**Very-long-chain (3R)-3-hydroxyacyl-CoA dehydratase (HACD3) in Chlorocebus sabaeus**

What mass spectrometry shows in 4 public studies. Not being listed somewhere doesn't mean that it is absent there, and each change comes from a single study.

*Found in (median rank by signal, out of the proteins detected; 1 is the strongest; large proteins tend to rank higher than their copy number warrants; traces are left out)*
COS-7 cells [no. 820 of 7900 (1 study)]
Vero E6 cells (Chlorocebus sabaeus with Severe acute respiratory syndrome coronavirus 2) [no. 2000 of 4400 (3 studies, 940 to 2700)]
Vero E6 cells [no. 2900 of 6100 (1 study)]